Escherichia coli fucK (L-fuculokinase) [P11553]

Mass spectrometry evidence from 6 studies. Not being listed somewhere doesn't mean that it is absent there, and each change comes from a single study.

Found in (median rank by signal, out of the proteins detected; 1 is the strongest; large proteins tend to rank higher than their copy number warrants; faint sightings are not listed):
• cultured cells	no. 1400 of 2300 (3 studies, 770 to 1400)
• cultured cells (Escherichia coli with Escherichia virus T7)	no. 1800 of 2700 (1 study)

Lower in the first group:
• Escherichia coli ATCC 25922 cells grown in LB to early stationary phase | corramycin (0.125x MIC) vs DMSO | 2.2x (n=4)
• Escherichia coli BW25113 cells grown in Mueller Hinton broth, stationary phase | tolC ybjP double deletion vs wild type, stationary phase | 3.2x (n=3)